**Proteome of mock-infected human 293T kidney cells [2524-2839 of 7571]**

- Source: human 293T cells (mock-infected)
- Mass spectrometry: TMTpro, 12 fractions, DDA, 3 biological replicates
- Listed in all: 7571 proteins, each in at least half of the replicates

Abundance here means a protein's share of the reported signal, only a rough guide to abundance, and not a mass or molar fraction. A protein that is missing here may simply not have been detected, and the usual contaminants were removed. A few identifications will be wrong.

- QSOX2, Sulfhydryl oxidase 2 | 57 ppm
- STRN, Striatin | 57 ppm
- NUBPL, Iron-sulfur cluster transfer protein NUBPL | 57 ppm
- HS2ST1, Heparan sulfate 2-O-sulfotransferase 1 | 57 ppm
- GOPC, Golgi-associated PDZ and coiled-coil motif-containing protein | 57 ppm
- CDK12, Cyclin-dependent kinase 12 | 57 ppm
- ARL3, ADP-ribosylation factor-like protein 3 | 57 ppm
- LSM7, U6 snRNA-associated Sm-like protein LSm7 | 57 ppm
- INA, Alpha-internexin | 57 ppm
- NCAPG2, Condensin-2 complex subunit G2 | 57 ppm
- UQCRQ, Cytochrome b-c1 complex subunit 8 | 57 ppm
- MRPL21, Large ribosomal subunit protein bL21m | 57 ppm
- AAMP, Angio-associated migratory cell protein | 57 ppm
- MPHOSPH8, M-phase phosphoprotein 8 | 57 ppm
- DDI2, Protein DDI1 homolog 2 | 57 ppm
- MGAT1, Alpha-1,3-mannosyl-glycoprotein 2-beta-N-acetylglucosaminyltransferase | 57 ppm
- ATG3, Ubiquitin-like-conjugating enzyme ATG3 | 57 ppm
- PDXDC1, Pyridoxal-dependent decarboxylase domain-containing protein 1 | 57 ppm
- SDAD1, Protein SDA1 homolog | 57 ppm
- MRPL32, Large ribosomal subunit protein bL32m | 57 ppm
- MMTAG2, Multiple myeloma tumor-associated protein 2 | 57 ppm
- CHMP2A, Charged multivesicular body protein 2a | 57 ppm
- H2AC6, Histone H2A type 1-C | 56 ppm
- MSI2, RNA-binding protein Musashi homolog 2 | 56 ppm
- ZNF830, Zinc finger protein 830 | 56 ppm
- XPC, DNA repair protein complementing XP-C cells | 56 ppm
- L1RE1, LINE-1 retrotransposable element ORF1 protein | 56 ppm
- ZC3H4, Zinc finger CCCH domain-containing protein 4 | 56 ppm
- LLGL1, Lethal(2) giant larvae protein homolog 1 | 56 ppm
- STK24, Serine/threonine-protein kinase 24 | 56 ppm
- TNKS1BP1, 182 kDa tankyrase-1-binding protein | 56 ppm
- MYG1, MYG1 exonuclease | 56 ppm
- ITGAV, Integrin alpha-V | 56 ppm
- CD151, CD151 antigen | 56 ppm
- PARN, Poly(A)-specific ribonuclease PARN | 56 ppm
- ITPA, Inosine triphosphate pyrophosphatase | 56 ppm
- NOP53, Ribosome biogenesis protein NOP53 | 56 ppm
- HLA-C, HLA class I histocompatibility antigen, C alpha chain | 56 ppm
- REPS1, RalBP1-associated Eps domain-containing protein 1 | 56 ppm
- CHUK, Inhibitor of nuclear factor kappa-B kinase subunit alpha | 56 ppm
- EFL1, Elongation factor-like GTPase 1 | 56 ppm
- GEMIN6, Gem-associated protein 6 | 56 ppm
- GXYLT1, Glucoside xylosyltransferase 1 | 56 ppm
- POLR2L, DNA-directed RNA polymerases I, II, and III subunit RPABC5 | 56 ppm
- CSTF1, Cleavage stimulation factor subunit 1 | 56 ppm
- ARHGAP17, Rho GTPase-activating protein 17 | 56 ppm
- P4HA2, Prolyl 4-hydroxylase subunit alpha-2 | 56 ppm
- CIZ1, Cip1-interacting zinc finger protein | 56 ppm
- RNASEH2B, Ribonuclease H2 subunit B | 56 ppm
- SDE2, Splicing regulator SDE2 | 56 ppm
- UBE3A, Ubiquitin-protein ligase E3A | 56 ppm
- AGR2, Anterior gradient protein 2 homolog | 56 ppm
- ATP2C1, Calcium-transporting ATPase type 2C member 1 | 55 ppm
- PAIP1, Polyadenylate-binding protein-interacting protein 1 | 55 ppm
- GPHN, Gephyrin | 55 ppm
- HSPA2, Heat shock-related 70 kDa protein 2 | 55 ppm
- PRDM2, PR domain zinc finger protein 2 | 55 ppm
- PTCD1, Pentatricopeptide repeat-containing protein 1, mitochondrial | 55 ppm
- STIM1, Stromal interaction molecule 1 | 55 ppm
- MOB1B, MOB kinase activator 1B | 55 ppm
- HAGH, Hydroxyacylglutathione hydrolase, mitochondrial | 55 ppm
- RDH14, Retinol dehydrogenase 14 | 55 ppm
- GATB, Glutamyl-tRNA(Gln) amidotransferase subunit B, mitochondrial | 55 ppm
- GET3, ATPase GET3 | 55 ppm
- POLR1G, DNA-directed RNA polymerase I subunit RPA34 | 55 ppm
- SNRPE, Small nuclear ribonucleoprotein E | 55 ppm
- ARPC5L, Actin-related protein 2/3 complex subunit 5-like protein | 55 ppm
- TMEM97, Sigma intracellular receptor 2 | 55 ppm
- MCU, Calcium uniporter protein, mitochondrial | 54 ppm
- PMM2, Phosphomannomutase 2 | 54 ppm
- NDUFS5, NADH dehydrogenase [ubiquinone] iron-sulfur protein 5 | 54 ppm
- EMC7, Endoplasmic reticulum membrane protein complex subunit 7 | 54 ppm
- WASHC5, WASH complex subunit 5 | 54 ppm
- NDRG3, Protein NDRG3 | 54 ppm
- GALNT1, Polypeptide N-acetylgalactosaminyltransferase 1 | 54 ppm
- KDELR1, ER lumen protein-retaining receptor 1 | 54 ppm
- NCSTN, Nicastrin | 54 ppm
- TRABD, TraB domain-containing protein | 54 ppm
- NSRP1, Nuclear speckle splicing regulatory protein 1 | 54 ppm
- TMEM201, Transmembrane protein 201 | 54 ppm
- COASY, Bifunctional coenzyme A synthase | 54 ppm
- RALB, Ras-related protein Ral-B | 54 ppm
- PLPBP, Pyridoxal phosphate homeostasis protein | 54 ppm
- PTPN23, Tyrosine-protein phosphatase non-receptor type 23 | 54 ppm
- TM9SF1, Transmembrane 9 superfamily member 1 | 54 ppm
- RBM12B, RNA-binding protein 12B | 54 ppm
- SCYL1, N-terminal kinase-like protein | 54 ppm
- PPP1R8, Nuclear inhibitor of protein phosphatase 1 | 54 ppm
- PPT2, Lysosomal thioesterase PPT2 | 54 ppm
- L2HGDH, L-2-hydroxyglutarate dehydrogenase, mitochondrial | 54 ppm
- CFAP298, Cilia- and flagella-associated protein 298 | 54 ppm
- MVD, Diphosphomevalonate decarboxylase | 54 ppm
- MRPS12, Small ribosomal subunit protein uS12m | 54 ppm
- CYP20A1, Cytochrome P450 20A1 | 54 ppm
- SCAF4, SR-related and CTD-associated factor 4 | 54 ppm
- VPS45, Vacuolar protein sorting-associated protein 45 | 53 ppm
- ZNF318, Zinc finger protein 318 | 53 ppm
- CFAP97, Cilia- and flagella-associated protein 97 | 53 ppm
- AURKA, Aurora kinase A | 53 ppm
- PAK4, Serine/threonine-protein kinase PAK 4 | 53 ppm
- NUDCD3, NudC domain-containing protein 3 | 53 ppm
- UBQLN4, Ubiquilin-4 | 53 ppm
- TMEM165, Putative divalent cation/proton antiporter TMEM165 | 53 ppm
- NDUFB10, NADH dehydrogenase [ubiquinone] 1 beta subcomplex subunit 10 | 53 ppm
- CD81, CD81 antigen | 53 ppm
- SETD2, Histone-lysine N-methyltransferase SETD2 | 53 ppm
- ANKHD1, Ankyrin repeat and KH domain-containing protein 1 | 53 ppm
- SMARCB1, SWI/SNF-related matrix-associated actin-dependent regulator of chromatin subfamily B member 1 | 53 ppm
- SYNJ2BP, Synaptojanin-2-binding protein | 53 ppm
- ECE1, Endothelin-converting enzyme 1 | 53 ppm
- RPS27, Small ribosomal subunit protein eS27 | 53 ppm
- CFDP1, Craniofacial development protein 1 | 53 ppm
- COG4, Conserved oligomeric Golgi complex subunit 4 | 53 ppm
- PDLIM7, PDZ and LIM domain protein 7 | 53 ppm
- UBL5, Ubiquitin-like protein 5 | 53 ppm
- NDUFA13, NADH dehydrogenase [ubiquinone] 1 alpha subcomplex subunit 13 | 53 ppm
- AS3MT, Arsenite methyltransferase | 53 ppm
- DLGAP5, Disks large-associated protein 5 | 53 ppm
- SERF2, Small EDRK-rich factor 2 | 53 ppm
- IMP4, U3 small nucleolar ribonucleoprotein protein IMP4 | 53 ppm
- DAG1, Dystroglycan 1 | 53 ppm
- FTH1, Ferritin heavy chain | 53 ppm
- MRPS17, Small ribosomal subunit protein uS17m | 53 ppm
- GNB2, Guanine nucleotide-binding protein G(I)/G(S)/G(T) subunit beta-2 | 53 ppm
- PDIA5, Protein disulfide-isomerase A5 | 53 ppm
- TOPBP1, DNA topoisomerase 2-binding protein 1 | 53 ppm
- TMEM70, Transmembrane protein 70, mitochondrial | 53 ppm
- MRPL53, Large ribosomal subunit protein mL53 | 52 ppm
- ABAT, 4-aminobutyrate aminotransferase, mitochondrial | 52 ppm
- TMEM209, Transmembrane protein 209 | 52 ppm
- AP3M1, AP-3 complex subunit mu-1 | 52 ppm
- CTBP2, C-terminal-binding protein 2 | 52 ppm
- MED23, Mediator of RNA polymerase II transcription subunit 23 | 52 ppm
- PIH1D1, PIH1 domain-containing protein 1 | 52 ppm
- USP36, Ubiquitin carboxyl-terminal hydrolase 36 | 52 ppm
- CD2BP2, CD2 antigen cytoplasmic tail-binding protein 2 | 52 ppm
- NCEH1, Neutral cholesterol ester hydrolase 1 | 52 ppm
- SLC25A22, Mitochondrial glutamate carrier 1 | 52 ppm
- THYN1, Thymocyte nuclear protein 1 | 52 ppm
- DUSP3, Dual specificity protein phosphatase 3 | 52 ppm
- TRAM1, Translocating chain-associated membrane protein 1 | 52 ppm
- HIBADH, 3-hydroxyisobutyrate dehydrogenase, mitochondrial | 52 ppm
- KMT2D, Histone-lysine N-methyltransferase 2D | 52 ppm
- ACSS3, Acyl-CoA synthetase short-chain family member 3, mitochondrial | 52 ppm
- EXOC2, Exocyst complex component 2 | 52 ppm
- NAA25, N-alpha-acetyltransferase 25, NatB auxiliary subunit | 52 ppm
- DCK, Deoxycytidine kinase | 52 ppm
- GOLIM4, Golgi integral membrane protein 4 | 51 ppm
- DDRGK1, DDRGK domain-containing protein 1 | 51 ppm
- MTX3, Metaxin-3 | 51 ppm
- RBX1, E3 ubiquitin-protein ligase RBX1 | 51 ppm
- CENPB, Major centromere autoantigen B | 51 ppm
- RBMS1, RNA-binding motif, single-stranded-interacting protein 1 | 51 ppm
- TUBB2A, Tubulin beta-2A chain | 51 ppm
- CARS2, Probable cysteine--tRNA ligase, mitochondrial | 51 ppm
- SETDB1, Histone-lysine N-methyltransferase SETDB1 | 51 ppm
- WDR26, WD repeat-containing protein 26 | 51 ppm
- TCEAL4, Transcription elongation factor A protein-like 4 | 51 ppm
- MECP2, Methyl-CpG-binding protein 2 | 51 ppm
- GM2A, Ganglioside GM2 activator | 51 ppm
- EXOC8, Exocyst complex component 8 | 51 ppm
- COPS7B, COP9 signalosome complex subunit 7b | 51 ppm
- ABCF3, ATP-binding cassette sub-family F member 3 | 51 ppm
- COA6, Cytochrome c oxidase assembly factor 6 homolog | 51 ppm
- NDUFA11, NADH dehydrogenase [ubiquinone] 1 alpha subcomplex subunit 11 | 51 ppm
- TEX264, Testis-expressed protein 264 | 51 ppm
- UBA52, Ubiquitin-ribosomal protein eL40 fusion protein | 51 ppm
- PDK3, [Pyruvate dehydrogenase (acetyl-transferring)] kinase isozyme 3, mitochondrial | 51 ppm
- RSL24D1, Probable ribosome biogenesis protein RLP24 | 51 ppm
- SELENBP1, Methanethiol oxidase | 51 ppm
- NCBP3, Nuclear cap-binding protein subunit 3 | 51 ppm
- VPS36, Vacuolar protein-sorting-associated protein 36 | 51 ppm
- FIBP, Acidic fibroblast growth factor intracellular-binding protein | 51 ppm
- GLRX5, Glutaredoxin-related protein 5, mitochondrial | 51 ppm
- TIMMDC1, Complex I assembly factor TIMMDC1, mitochondrial | 51 ppm
- SUGP1, SURP and G-patch domain-containing protein 1 | 51 ppm
- TKFC, Triokinase/FMN cyclase | 51 ppm
- NFXL1, NF-X1-type zinc finger protein NFXL1 | 51 ppm
- PIP5K1A, Phosphatidylinositol 4-phosphate 5-kinase type-1 alpha | 51 ppm
- HINT2, Adenosine 5'-monophosphoramidase HINT2 | 51 ppm
- METTL14, N(6)-adenosine-methyltransferase non-catalytic subunit METTL14 | 50 ppm
- TOM1, Target of Myb1 membrane trafficking protein | 50 ppm
- ZMYM3, Zinc finger MYM-type protein 3 | 50 ppm
- SLC4A2, Anion exchange protein 2 | 50 ppm
- RIC8A, Chaperone Ric-8A | 50 ppm
- SIRT1, NAD-dependent protein deacetylase sirtuin-1 | 50 ppm
- KIDINS220, Kinase D-interacting substrate of 220 kDa | 50 ppm
- PAFAH1B2, Platelet-activating factor acetylhydrolase IB subunit alpha2 | 50 ppm
- THOC7, THO complex subunit 7 | 50 ppm
- BIRC6, Dual E2 ubiquitin-conjugating enzyme/E3 ubiquitin-protein ligase BIRC6 | 50 ppm
- DHTKD1, 2-oxoadipate dehydrogenase complex component E1 | 50 ppm
- VASP, Vasodilator-stimulated phosphoprotein | 50 ppm
- RANBP3, Ran-binding protein 3 | 50 ppm
- SQSTM1, Sequestosome-1 | 50 ppm
- MTIF2, Translation initiation factor IF-2, mitochondrial | 50 ppm
- WARS2, Tryptophan--tRNA ligase, mitochondrial | 50 ppm
- CDC16, Cell division cycle protein 16 homolog | 50 ppm
- POLR2K, DNA-directed RNA polymerases I, II, and III subunit RPABC4 | 50 ppm
- DPP9, Dipeptidyl peptidase 9 | 50 ppm
- IBA57, Iron-sulfur cluster assembly factor IBA57, mitochondrial | 50 ppm
- XPO6, Exportin-6 | 50 ppm
- ZNF281, Zinc finger protein 281 | 49 ppm
- EHMT2, Histone-lysine N-methyltransferase EHMT2 | 49 ppm
- MACO1, Macoilin | 49 ppm
- POLR1C, DNA-directed RNA polymerases I and III subunit RPAC1 | 49 ppm
- PCNT, Pericentrin | 49 ppm
- MRPL2, Large ribosomal subunit protein uL2m | 49 ppm
- CTBP1, C-terminal-binding protein 1 | 49 ppm
- TERF2IP, Telomeric repeat-binding factor 2-interacting protein 1 | 49 ppm
- PHPT1, 14 kDa phosphohistidine phosphatase | 49 ppm
- INTS13, Integrator complex subunit 13 | 49 ppm
- TXNRD2, Thioredoxin reductase 2, mitochondrial | 49 ppm
- TMX3, Protein disulfide-isomerase TMX3 | 49 ppm
- ISG20L2, Interferon-stimulated 20 kDa exonuclease-like 2 | 49 ppm
- TOE1, Target of EGR1 protein 1 | 49 ppm
- SUMO2, Small ubiquitin-related modifier 2 | 49 ppm
- C1D, Nuclear nucleic acid-binding protein C1D | 49 ppm
- PDZK1, Na(+)/H(+) exchange regulatory cofactor NHE-RF3 | 49 ppm
- NDUFB11, NADH dehydrogenase [ubiquinone] 1 beta subcomplex subunit 11, mitochondrial | 49 ppm
- CD276, CD276 antigen | 49 ppm
- PPIL2, RING-type E3 ubiquitin-protein ligase PPIL2 | 49 ppm
- YRDC, Threonylcarbamoyl-AMP synthase | 49 ppm
- ASGR2, Asialoglycoprotein receptor 2 | 49 ppm
- SEC61B, Protein transport protein Sec61 subunit beta | 49 ppm
- CD46, Membrane cofactor protein | 49 ppm
- EXOSC1, Exosome complex component CSL4 | 49 ppm
- CPSF4, Cleavage and polyadenylation specificity factor subunit 4 | 49 ppm
- MCCC1, Methylcrotonoyl-CoA carboxylase subunit alpha, mitochondrial | 49 ppm
- CCDC22, Coiled-coil domain-containing protein 22 | 49 ppm
- PTGFRN, Prostaglandin F2 receptor negative regulator | 49 ppm
- SCML2, Sex comb on midleg-like protein 2 | 49 ppm
- OSBPL11, Oxysterol-binding protein-related protein 11 | 49 ppm
- PML, Protein PML | 49 ppm
- BPNT2, Golgi-resident adenosine 3',5'-bisphosphate 3'-phosphatase | 49 ppm
- MAPK3, Mitogen-activated protein kinase 3 | 49 ppm
- SETD3, Actin-histidine N-methyltransferase | 49 ppm
- C9orf78, Splicing factor C9orf78 | 49 ppm
- REXO2, Oligoribonuclease, mitochondrial | 48 ppm
- CHAF1B, Chromatin assembly factor 1 subunit B | 48 ppm
- COQ9, Ubiquinone biosynthesis protein COQ9, mitochondrial | 48 ppm
- NT5C3A, Cytosolic 5'-nucleotidase 3A | 48 ppm
- TK1, Thymidine kinase, cytosolic | 48 ppm
- MRPL16, Large ribosomal subunit protein uL16m | 48 ppm
- CIP2A, Protein CIP2A | 48 ppm
- LEO1, RNA polymerase-associated protein LEO1 | 48 ppm
- GABPA, GA-binding protein alpha chain | 48 ppm
- FXN, Frataxin, mitochondrial | 48 ppm
- ADPGK, ADP-dependent glucokinase | 48 ppm
- USP15, Ubiquitin carboxyl-terminal hydrolase 15 | 48 ppm
- POGLUT3, Protein O-glucosyltransferase 3 | 48 ppm
- NENF, Neudesin | 48 ppm
- BOLA3, BolA-like protein 3 | 48 ppm
- FSAF1, 40S small subunit processome assembly factor 1 | 48 ppm
- KIF15, Kinesin-like protein KIF15 | 48 ppm
- ATP2B2, Plasma membrane calcium-transporting ATPase 2 | 48 ppm
- LUC7L, Putative RNA-binding protein Luc7-like 1 | 48 ppm
- ORC4, Origin recognition complex subunit 4 | 48 ppm
- ANO6, Anoctamin-6 | 48 ppm
- PPP4R3A, Serine/threonine-protein phosphatase 4 regulatory subunit 3A | 48 ppm
- SCYL2, SCY1-like protein 2 | 48 ppm
- CYB5R1, NADH-cytochrome b5 reductase 1 | 48 ppm
- RABGGTA, Geranylgeranyl transferase type-2 subunit alpha | 48 ppm
- PSMD9, 26S proteasome non-ATPase regulatory subunit 9 | 48 ppm
- SPECC1, Cytospin-B | 47 ppm
- ZRANB2, Zinc finger Ran-binding domain-containing protein 2 | 47 ppm
- EXOC1, Exocyst complex component 1 | 47 ppm
- ZNF280C, Zinc finger protein 280C | 47 ppm
- TGOLN2, Trans-Golgi network integral membrane protein 2 | 47 ppm
- DYNC1LI2, Cytoplasmic dynein 1 light intermediate chain 2 | 47 ppm
- EPS15, Epidermal growth factor receptor substrate 15 | 47 ppm
- ATP5MF, ATP synthase F(0) complex subunit f, mitochondrial | 47 ppm
- ATP6V1D, V-type proton ATPase subunit D | 47 ppm
- MGME1, Mitochondrial genome maintenance exonuclease 1 | 47 ppm
- LMF2, Lipase maturation factor 2 | 47 ppm
- MAP4K4, Mitogen-activated protein kinase kinase kinase kinase 4 | 47 ppm
- NDUFAB1, Acyl carrier protein, mitochondrial | 47 ppm
- GINS1, DNA replication complex GINS protein PSF1 | 47 ppm
- WTAP, Pre-mRNA-splicing regulator WTAP | 47 ppm
- SLC38A2, Sodium-coupled neutral amino acid symporter 2 | 47 ppm
- ZNF787, Zinc finger protein 787 | 47 ppm
- RBIS, Ribosomal biogenesis factor | 47 ppm
- NELFB, Negative elongation factor B | 47 ppm
- CCNT1, Cyclin-T1 | 47 ppm
- CDK5RAP3, CDK5 regulatory subunit-associated protein 3 | 47 ppm
- UBAP2, Ubiquitin-associated protein 2 | 47 ppm
- NUDT9, ADP-ribose pyrophosphatase, mitochondrial | 47 ppm
- MAN2B1, Lysosomal alpha-mannosidase | 47 ppm
- ZCCHC8, Zinc finger CCHC domain-containing protein 8 | 47 ppm
- ASL, Argininosuccinate lyase | 47 ppm
- MRPL57, Large ribosomal subunit protein mL63 | 47 ppm
- MTHFS, 5-formyltetrahydrofolate cyclo-ligase | 47 ppm
- UBE2A, Ubiquitin-conjugating enzyme E2 A | 46 ppm
- KGD4, Alpha-ketoglutarate dehydrogenase component 4 | 46 ppm
- GTPBP10, GTP-binding protein 10 | 46 ppm
- XPO4, Exportin-4 | 46 ppm
- SEL1L, Protein sel-1 homolog 1 | 46 ppm
- PQBP1, Polyglutamine-binding protein 1 | 46 ppm
- MARK2, Serine/threonine-protein kinase MARK2 | 46 ppm
- NEU1, Sialidase-1 | 46 ppm
- POLD2, DNA polymerase delta subunit 2 | 46 ppm
- PINX1, PIN2/TERF1-interacting telomerase inhibitor 1 | 46 ppm
- PON2, Serum paraoxonase/arylesterase 2 | 46 ppm
- PLS1, Plastin-1 | 46 ppm
- NXN, Nucleoredoxin | 46 ppm
- EXOSC3, Exosome complex component RRP40 | 46 ppm
- LSM14B, Protein LSM14 homolog B | 46 ppm
- CD9, CD9 antigen | 46 ppm
- NUDCD1, NudC domain-containing protein 1 | 46 ppm
- PDPK1, 3-phosphoinositide-dependent protein kinase 1 | 46 ppm
- AP3S1, AP-3 complex subunit sigma-1 | 46 ppm
- CYB5A, Cytochrome b5 | 46 ppm
- ERMP1, Endoplasmic reticulum metallopeptidase 1 | 46 ppm
- POGLUT2, Protein O-glucosyltransferase 2 | 46 ppm
- STRN3, Striatin-3 | 46 ppm
- F11R, Junctional adhesion molecule A | 46 ppm
- MRPL17, Large ribosomal subunit protein bL17m | 46 ppm